Proteome of JMJD5 knockout versus wild-type human HepG2 cells

JMJD5, also known as KDM8, is a Jumonji-C domain 2-oxoglutarate-dependent dioxygenase that acts as an arginyl hydroxylase and has been linked to DNA damage repair and metabolic control; its loss is common in hepatocellular carcinoma. The gene was knocked out in the HepG2 liver cancer cell line, and whole-cell proteomes were compared with those of wild-type cells by label-free mass spectrometry.

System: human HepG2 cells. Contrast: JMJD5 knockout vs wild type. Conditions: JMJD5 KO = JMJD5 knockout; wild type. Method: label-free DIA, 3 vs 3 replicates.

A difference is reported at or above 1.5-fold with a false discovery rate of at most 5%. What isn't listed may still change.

Of 8117 proteins compared, 36 were higher and 39 lower in “JMJD5 KO” than in “wild type”.

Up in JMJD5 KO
gene	protein name	factor	consistent replicates	q
MT2A	Metallothionein-2	3.4x	3/3	0.002
PARD3B	Partitioning defective 3 homolog B	3.3x	3/3	0.003
PPM1L	Protein phosphatase 1L	2.8x	3/3	0.0002
APOA5	Apolipoprotein A-V	2.6x	3/3	0.0003
DKK1	Dickkopf-related protein 1	2.2x	3/3	0.0002
CDH1	Cadherin-1	2.2x	3/3	3e-05
UBD	Ubiquitin D	2.1x	3/3	0.0002
FADS2	Acyl-CoA 6-desaturase	2.1x	3/3	0.0001
CD36	Platelet glycoprotein 4	2.1x	3/3	0.0008
TAGLN	Transgelin	2.1x	3/3	0.001
MPZ	Myelin protein P0	2x	3/3	0.002
TXNIP	Thioredoxin-interacting protein	1.9x	3/3	0.02
ACY3	N-acyl-aromatic-L-amino acid amidohydrolase (carboxylate-forming)	1.9x	3/3	0.0005
CISD3	CDGSH iron-sulfur domain-containing protein 3, mitochondrial	1.9x	3/3	0.0009
RBP2	Retinol-binding protein 2	1.9x	3/3	0.0008
NDRG4	NDRG family member 4	1.8x	3/3	0.008
ANXA3	Annexin A3	1.8x	3/3	0.0002
CNN1	Calponin-1	1.8x	3/3	0.002
FKBP11	Peptidyl-prolyl cis-trans isomerase FKBP11	1.8x	3/3	0.0001
ZNF185	Zinc finger protein 185	1.8x	3/3	0.004
MCAM	Cell surface glycoprotein MUC18	1.7x	3/3	0.0002
DGAT2	Diacylglycerol O-acyltransferase 2	1.7x	3/3	0.02
MMP14	Matrix metalloproteinase-14	1.7x	3/3	0.002
GATA6	Transcription factor GATA-6	1.7x	3/3	0.008
SALL1	Sal-like protein 1	1.6x	3/3	0.008
AKR1D1	Aldo-keto reductase family 1 member D1	1.6x	3/3	0.0007
COLGALT2	Procollagen galactosyltransferase 2	1.6x	3/3	0.0003
FSCN1	Fascin	1.6x	3/3	0.0002
MAT1A	S-adenosylmethionine synthase isoform type-1	1.6x	3/3	0.0003
NT5E	5'-nucleotidase	1.6x	3/3	0.0003
CKB	Creatine kinase B-type	1.5x	3/3	0.0003
CAD	Multifunctional protein CAD	1.5x	3/3	0.0003
KCTD14	BTB/POZ domain-containing protein KCTD14	1.5x	3/3	0.002
VLDLR	Very low-density lipoprotein receptor	1.5x	3/3	0.008
SORBS2	Sorbin and SH3 domain containing 2	1.5x	3/3	0.0005
MSI1	RNA-binding protein Musashi homolog 1	1.5x	3/3	0.005

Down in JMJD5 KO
symbol	protein	factor	consistent replicates	q
ALCAM	CD166 antigen	4.2x	3/3	3e-05
AKAP12	A-kinase anchor protein 12	2.8x	3/3	0.0001
RCCD1	RCC1 domain-containing protein 1	2.3x	3/3	0.003
EMILIN1	EMILIN-1	2.2x	3/3	0.001
SULT1E1	Sulfotransferase 1E1	2.1x	3/3	0.0008
CAPN2	Calpain-2 catalytic subunit	1.9x	3/3	0.0003
GDF15	Growth/differentiation factor 15	1.8x	3/3	0.002
COTL1	Coactosin-like protein	1.8x	3/3	0.0001
TIMP1	Metalloproteinase inhibitor 1	1.8x	2/2	0.002
ARFGEF3	Brefeldin A-inhibited guanine nucleotide-exchange protein 3	1.7x	3/3	0.0005
IGFBP1	Insulin-like growth factor-binding protein 1	1.7x	2/2	0.03
PDLIM4	PDZ and LIM domain protein 4	1.7x	2/2	0.04
TGFB1	Transforming growth factor beta-1 proprotein	1.7x	3/3	0.0007
DHRS1	Dehydrogenase/reductase SDR family member 1	1.7x	3/3	0.0002
IFITM3	Interferon-induced transmembrane protein 3	1.7x	3/3	0.01
OAS1	2'-5'-oligoadenylate synthase 1	1.7x	2/2	0.01
EGFR	Epidermal growth factor receptor	1.7x	3/3	0.0005
ANK2	Ankyrin 2	1.7x	3/3	0.0007
LGALS3	Galectin-3	1.6x	3/3	0.007
GBP2	Guanylate-binding protein 2	1.6x	3/3	0.001
HSD17B2	17-beta-hydroxysteroid dehydrogenase type 2	1.6x	3/3	0.0002
HOGA1	4-hydroxy-2-oxoglutarate aldolase, mitochondrial	1.6x	3/3	0.002
NAGS	N-acetylglutamate synthase, mitochondrial	1.6x	3/3	0.01
NOTCH2	Neurogenic locus notch homolog protein 2	1.6x	3/3	0.002
ZHX3	Zinc fingers and homeoboxes protein 3	1.6x	2/2	0.02
ARG2	Arginase-2, mitochondrial	1.6x	3/3	0.0002
CARMIL2	Capping protein, Arp2/3 and myosin-I linker protein 2	1.6x	2/2	0.01
DNAJC12	DnaJ heat shock protein family (Hsp40) member C12	1.6x	3/3	0.04
SH3BGRL	Adapter SH3BGRL	1.6x	3/3	0.002
CYP2S1	Cytochrome P450 2S1	1.6x	3/3	0.003
FST	Follistatin	1.5x	3/3	0.002
GPT	Alanine aminotransferase 1	1.5x	3/3	0.003
DXO	Decapping and exoribonuclease protein	1.5x	3/3	0.02
COBL	Protein cordon-bleu	1.5x	3/3	0.001
AGPS	Alkyldihydroxyacetonephosphate synthase, peroxisomal	1.5x	3/3	0.0003
SLCO4A1	Solute carrier organic anion transporter family member 4A1	1.5x	3/3	0.02
NAALADL1	Aminopeptidase NAALADL1	1.5x	3/3	0.01
ADH4	All-trans-retinol dehydrogenase [NAD(+)] ADH4	1.5x	3/3	0.0003

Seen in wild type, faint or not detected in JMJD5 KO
gene	name	replicates detected
KDM8	Bifunctional peptidase and arginyl-hydroxylase JMJD5	3/3

JMJD5 itself was detected only in wild-type cells, confirming the knockout. RCC1 domain-containing protein 1 (RCCD1), a known binding partner of JMJD5, is among the decreased proteins, as is a group of interferon-related and TGF-beta-pathway proteins (IFITM3, OAS1, GBP2, TGFB1, GDF15). Metallothionein-2 and ubiquitin D rise; the knockout is a single derived line, so clonal differences cannot be excluded.